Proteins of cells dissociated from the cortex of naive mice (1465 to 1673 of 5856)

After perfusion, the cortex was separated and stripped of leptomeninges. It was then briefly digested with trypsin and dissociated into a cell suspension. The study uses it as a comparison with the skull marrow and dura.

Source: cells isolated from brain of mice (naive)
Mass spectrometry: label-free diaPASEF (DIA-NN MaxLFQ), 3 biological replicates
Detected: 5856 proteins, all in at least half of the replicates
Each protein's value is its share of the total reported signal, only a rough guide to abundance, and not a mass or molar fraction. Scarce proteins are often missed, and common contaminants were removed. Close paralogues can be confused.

Rank	Gene	Description	Share (ppm)	Detected in
1465	Hgs	Hepatocyte growth factor-regulated tyrosine kinase substrate	100	3/3
1466	Ppm1e	Protein phosphatase 1E	100	3/3
1467	Bcat1	Branched-chain-amino-acid aminotransferase, cytosolic	100	3/3
1468	Pafah1b3	Platelet-activating factor acetylhydrolase IB subunit alpha1	100	3/3
1469	Madd	MAP kinase-activating death domain protein	100	3/3
1470	Tln2	Talin-2	100	3/3
1471	Psma6	Proteasome subunit alpha type-6	100	3/3
1472	Prnp	Major prion protein	100	3/3
1473	Kcnc1	Voltage-gated potassium channel KCNC1	100	3/3
1474	Psmb7	Proteasome subunit beta type-7	100	3/3
1475	Hacd3	Very-long-chain (3R)-3-hydroxyacyl-CoA dehydratase 3	100	3/3
1476	Mien1	Migration and invasion enhancer 1	100	3/3
1477	Guk1	Guanylate kinase	100	3/3
1478	Ablim2	Actin-binding LIM protein 2	100	3/3
1479	Skp2	S-phase kinase-associated protein 2	100	3/3
1480	Macroh2a2	Core histone macro-H2A.2	100	3/3
1481	Prep	Prolyl endopeptidase	99	3/3
1482	Arhgap35	Rho GTPase-activating protein 35	99	3/3
1483	Vgf	Neurosecretory protein VGF	99	3/3
1484	Anapc5	Anaphase-promoting complex subunit 5	99	3/3
1485	Pex6	Peroxisomal ATPase PEX6	99	3/3
1486	Taldo1	Transaldolase	99	3/3
1487	Prxl2b	Prostamide/prostaglandin F synthase	99	3/3
1488	Ctnnd1	Catenin delta-1	99	3/3
1489	Igsf1	Immunoglobulin superfamily member 1	99	3/3
1490	Rps25	Small ribosomal subunit protein eS25	99	3/3
1491	F3	Tissue factor	98	3/3
1492	Slc1a4	Neutral amino acid transporter A	98	3/3
1493	Mthfd1l	Monofunctional C1-tetrahydrofolate synthase, mitochondrial	98	3/3
1494	Abr	Active breakpoint cluster region-related protein	98	3/3
1495	Eif2s1	Eukaryotic translation initiation factor 2 subunit 1	98	3/3
1496	Ethe1	Persulfide dioxygenase ETHE1, mitochondrial	98	3/3
1497	Nlgn3	Neuroligin-3	98	3/3
1498	Hsd17b4	Peroxisomal multifunctional enzyme type 2	98	3/3
1499	Stx7	Syntaxin-7	98	3/3
1500	Eef1d	Elongation factor 1-delta	98	3/3
1501	Sipa1l1	Signal-induced proliferation-associated 1-like protein 1	97	3/3
1502	Cadps2	Calcium-dependent secretion activator 2	97	3/3
1503	Sec22b	Vesicle-trafficking protein SEC22b	97	3/3
1504	Rpl9	Large ribosomal subunit protein uL6	97	3/3
1505	Cntnap2	Contactin-associated protein-like 2	97	3/3
1506	Fsd1	Fibronectin type III and SPRY domain-containing protein 1	97	3/3
1507	Haus1	HAUS augmin-like complex subunit 1	97	3/3
1508	Cpne1	Copine-1	97	3/3
1509	Eml5	Echinoderm microtubule-associated protein-like 5	96	3/3
1510	Pip5k1c	Phosphatidylinositol 4-phosphate 5-kinase type-1 gamma	96	3/3
1511	Pdap1	28 kDa heat- and acid-stable phosphoprotein	96	3/3
1512	Tfrc	Transferrin receptor protein 1	96	3/3
1513	Stx4	Syntaxin-4	96	3/3
1514	Cdv3	Protein CDV3	96	3/3
1515	Bles03	UPF0696 protein C11orf68 homolog	96	3/3
1516	Arhgap21	Rho GTPase-activating protein 21	96	3/3
1517	Pdia4	Protein disulfide-isomerase A4	96	3/3
1518	Them4	Acyl-coenzyme A thioesterase THEM4	96	3/3
1519	Lnpk	Endoplasmic reticulum junction formation protein lunapark	96	3/3
1520	Csnk2a2	Casein kinase II subunit alpha'	96	3/3
1521	Exog	Nuclease EXOG, mitochondrial	95	3/3
1522	Strap	Serine-threonine kinase receptor-associated protein	95	3/3
1523	Pdcd10	Programmed cell death protein 10	95	3/3
1524	Crym	Ketimine reductase mu-crystallin	95	3/3
1525	Zfand1	AN1-type zinc finger protein 1	95	3/3
1526	Rpl30	Large ribosomal subunit protein eL30	95	3/3
1527	Inpp1	Inositol polyphosphate 1-phosphatase	95	3/3
1528	Ago2	Protein argonaute-2	95	3/3
1529	Dlgap2	Disks large-associated protein 2	95	3/3
1530	Nectin1	Nectin-1	95	3/3
1531	Frrs1l	DOMON domain-containing protein FRRS1L	95	3/3
1532	Pacsin2	Protein kinase C and casein kinase substrate in neurons protein 2	95	3/3
1533	Wfs1	Wolframin	94	3/3
1534	Recql4	ATP-dependent DNA helicase Q4	94	3/3
1535	Rab1b	Ras-related protein Rab-1B	94	3/3
1536	Sult4a1	Sulfotransferase 4A1	94	3/3
1537	Hycc2	Hyccin 2	94	3/3
1538	Snx2	Sorting nexin-2	94	3/3
1539	Gdpd1	Lysophospholipase D GDPD1	94	3/3
1540	Eif4a3	Eukaryotic initiation factor 4A-III	94	3/3
1541	Igsf21	Immunoglobulin superfamily member 21	94	3/3
1542	Grm5	Metabotropic glutamate receptor 5	94	3/3
1543	Cacnb4	Voltage-dependent L-type calcium channel subunit beta-4	93	3/3
1544	Eml6	Echinoderm microtubule-associated protein-like 6	93	3/3
1545	Cdipt	CDP-diacylglycerol--inositol 3-phosphatidyltransferase	93	3/3
1546	Ctnnd2	Catenin delta-2	93	3/3
1547	Uchl3	Ubiquitin carboxyl-terminal hydrolase isozyme L3	93	3/3
1548	Pde1a	Dual specificity calcium/calmodulin-dependent 3',5'-cyclic nucleotide phosphodiesterase 1A	93	3/3
1549	Hibadh	3-hydroxyisobutyrate dehydrogenase, mitochondrial	92	3/3
1550	Pgp	Glycerol-3-phosphate phosphatase	92	3/3
1551	Mpc1	Mitochondrial pyruvate carrier 1	92	3/3
1552	Plod1	Procollagen-lysine,2-oxoglutarate 5-dioxygenase 1	92	2/3
1553	Septin4	Septin-4	92	3/3
1554	Stxbp5	Syntaxin-binding protein 5	92	3/3
1555	Mat2b	Methionine adenosyltransferase 2 subunit beta	92	3/3
1556	Ergic1	Endoplasmic reticulum-Golgi intermediate compartment protein 1	92	3/3
1557	Nedd4l	E3 ubiquitin-protein ligase NEDD4-like	92	3/3
1558	Shank3	SH3 and multiple ankyrin repeat domains protein 3	92	3/3
1559	Gspt2/Gspt1	Eukaryotic peptide chain release factor GTP-binding subunit ERF3B	91	3/3
1560	Ntrk2	BDNF/NT-3 growth factors receptor	91	3/3
1561	Rab39b	Ras-related protein Rab-39B	91	3/3
1562	Fam171a2	Protein FAM171A2	91	3/3
1563	Ubr4	E3 ubiquitin-protein ligase UBR4	91	3/3
1564	Sgta	Small glutamine-rich tetratricopeptide repeat-containing protein alpha	91	3/3
1565	Mmaa	Methylmalonic aciduria type A homolog, mitochondrial	91	3/3
1566	Ajm1	Apical junction component 1 homolog	91	3/3
1567	Nudcd3	NudC domain-containing protein 3	91	3/3
1568	Pip4k2b	Phosphatidylinositol 5-phosphate 4-kinase type-2 beta	91	3/3
1569	Camk4	Calcium/calmodulin-dependent protein kinase type IV	91	3/3
1570	Lamp2	Lysosome-associated membrane glycoprotein 2	91	3/3
1571	Fam131b	Protein FAM131B	91	3/3
1572	Itgb1	Integrin beta-1	90	3/3
1573	Lbp	Lipopolysaccharide-binding protein	90	3/3
1574	Pdk3	[Pyruvate dehydrogenase (acetyl-transferring)] kinase isozyme 3, mitochondrial	90	3/3
1575	Atg5	Autophagy protein 5	90	3/3
1576	Atad1	Outer mitochondrial transmembrane helix translocase	90	3/3
1577	Ptms	Parathymosin	90	3/3
1578	Arfgap1	ADP-ribosylation factor GTPase-activating protein 1	90	3/3
1579	Slc25a20	Mitochondrial carnitine/acylcarnitine carrier protein	90	3/3
1580	Kbtbd11	Kelch repeat and BTB domain-containing protein 11	90	3/3
1581	Wars1	Tryptophan--tRNA ligase, cytoplasmic	90	3/3
1582	Hepacam	Hepatic and glial cell adhesion molecule	90	3/3
1583	Tbc1d24	TBC1 domain family member 24	90	3/3
1584	Esd	S-formylglutathione hydrolase	90	3/3
1585	Ruvbl1	RuvB-like 1	90	3/3
1586	Ptpra	Receptor-type tyrosine-protein phosphatase alpha	90	3/3
1587	Cfap74	Cilia- and flagella-associated protein 74	90	2/3
1588	Sap18	Histone deacetylase complex subunit SAP18	90	3/3
1589	Nbea	Neurobeachin	90	3/3
1590	Dusp3	Dual specificity protein phosphatase 3	90	3/3
1591	Kif5b	Kinesin-1 heavy chain	89	3/3
1592	Dnah6	Dynein, axonemal, heavy chain 6	89	3/3
1593	Camsap2	Calmodulin-regulated spectrin-associated protein 2	89	3/3
1594	Eloc	Elongin-C	89	3/3
1595	Mlec	Malectin	89	3/3
1596	Dhrs4	Dehydrogenase/reductase SDR family member 4	89	3/3
1597	Aldh9a1	4-trimethylaminobutyraldehyde dehydrogenase	89	3/3
1598	Cfl2	Cofilin-2	89	3/3
1599	Exoc5	Exocyst complex component 5	89	3/3
1600	Hgf	Hepatocyte growth factor	89	3/3
1601	Gnai3	Guanine nucleotide-binding protein G(i) subunit alpha-3	89	3/3
1602	Pfdn2	Prefoldin subunit 2	89	3/3
1603	Cnot7	CCR4-NOT transcription complex subunit 7	89	3/3
1604	Gsr	Glutathione reductase, mitochondrial	89	3/3
1605	Cenpp	Centromere protein P	89	3/3
1606	Dlgap1	Disks large-associated protein 1	89	3/3
1607	Npm1	Nucleophosmin	89	3/3
1608	Lrpap1	Alpha-2-macroglobulin receptor-associated protein	89	3/3
1609	Dync1i2	Cytoplasmic dynein 1 intermediate chain 2	88	3/3
1610	Dido1	Death-inducer obliterator 1	88	3/3
1611	Grpel1	GrpE protein homolog 1, mitochondrial	88	3/3
1612	Nos1	Nitric oxide synthase 1	88	3/3
1613	Cnksr2	Connector enhancer of kinase suppressor of ras 2	88	3/3
1614	Cstb	Cystatin-B	88	3/3
1615	Rps2	Small ribosomal subunit protein uS5	88	3/3
1616	Sh3gl3	Endophilin-A3	88	3/3
1617	Txndc12	Thioredoxin domain-containing protein 12	88	3/3
1618	Dnajb6	DnaJ homolog subfamily B member 6	88	3/3
1619	Hint2	Adenosine 5'-monophosphoramidase HINT2	88	3/3
1620	Gsta4	Glutathione S-transferase A4	88	3/3
1621	Casp7	Caspase-7	87	2/3
1622	Dad1	Dolichyl-diphosphooligosaccharide--protein glycosyltransferase subunit DAD1	87	3/3
1623	Adgrl2	Adhesion G protein-coupled receptor L2	87	3/3
1624	Txndc17	Thioredoxin domain-containing protein 17	87	3/3
1625	Emd	Emerin	87	3/3
1626	Nrxn2	Neurexin-2	87	3/3
1627	Igtp	Immunity-related GTPase family M protein 3	87	3/3
1628	Eif4h	Eukaryotic translation initiation factor 4H	87	3/3
1629	Inpp5a	Inositol polyphosphate-5-phosphatase A	87	3/3
1630	Mink1	Misshapen-like kinase 1	87	3/3
1631	Ckap4	Cytoskeleton-associated protein 4	87	3/3
1632	Ndufa11	NADH dehydrogenase [ubiquinone] 1 alpha subcomplex subunit 11	87	3/3
1633	Tbc1d10b	TBC1 domain family member 10B	87	3/3
1634	Pls3	Plastin-3	87	3/3
1635	Fam184a	Family with sequence similarity 184, member A	87	3/3
1636	Csde1	Cold shock domain-containing protein E1	87	3/3
1637	Kcna2	Potassium voltage-gated channel subfamily A member 2	86	3/3
1638	Grin2a	Glutamate receptor ionotropic, NMDA 2A	86	3/3
1639	Pnpo	Pyridoxine-5'-phosphate oxidase	86	3/3
1640	Uaca	Uveal autoantigen with coiled-coil domains and ankyrin repeats	86	3/3
1641	Slc6a17	Sodium-dependent neutral amino acid transporter SLC6A17	86	3/3
1642	Prkar1a	cAMP-dependent protein kinase type I-alpha regulatory subunit	86	3/3
1643	Fbxo2	F-box only protein 2	86	3/3
1644	Stk32c	Serine/threonine-protein kinase 32C	86	3/3
1645	Ggt7	Glutathione hydrolase 7	86	3/3
1646	Acat2	Acetyl-CoA acetyltransferase, cytosolic	86	3/3
1647	Ncf1	Neutrophil cytosol factor 1	86	3/3
1648	Sccpdh	Saccharopine dehydrogenase-like oxidoreductase	86	3/3
1649	Zdbf2	DBF4-type zinc finger-containing protein 2 homolog	86	2/3
1650	Acadvl	Very long-chain specific acyl-CoA dehydrogenase, mitochondrial	86	3/3
1651	Polr3b	DNA-directed RNA polymerase III subunit RPC2	86	3/3
1652	Sort1	Sortilin	86	3/3
1653	Cnr1	Cannabinoid receptor 1	86	3/3
1654	Scn1a	Sodium channel protein type 1 subunit alpha	86	3/3
1655	Prelid1	PRELI domain-containing protein 1, mitochondrial	85	3/3
1656	Bud23	18S rRNA (guanine-N(7))-methyltransferase	85	3/3
1657	Crkl	Crk-like protein	85	3/3
1658	Coq9	Ubiquinone biosynthesis protein COQ9, mitochondrial	85	3/3
1659	Rps19	Small ribosomal subunit protein eS19	85	3/3
1660	Txnrd1	Thioredoxin reductase 1, cytoplasmic	85	3/3
1661	Akap7	A-kinase anchor protein 7 isoform gamma	85	3/3
1662	Lman2	Vesicular integral-membrane protein VIP36	85	3/3
1663	Cyfip1	Cytoplasmic FMR1-interacting protein 1	85	3/3
1664	Ppp2r5e	Serine/threonine-protein phosphatase 2A 56 kDa regulatory subunit epsilon isoform	85	3/3
1665	C5	Complement C5	85	3/3
1666	Ntng2	Netrin-G2	85	3/3
1667	Camk1d	Calcium/calmodulin-dependent protein kinase type 1D	85	3/3
1668	Stxbp6	Syntaxin-binding protein 6	85	3/3
1669	Nfs1	Cysteine desulfurase	85	3/3
1670	Mfn2	Mitofusin-2	85	3/3
1671	Strn3	Striatin-3	85	3/3
1672	E0CYV9	Uncharacterized protein C4orf54 homolog	85	3/3
1673	AU041133	Expressed sequence AU041133	84	3/3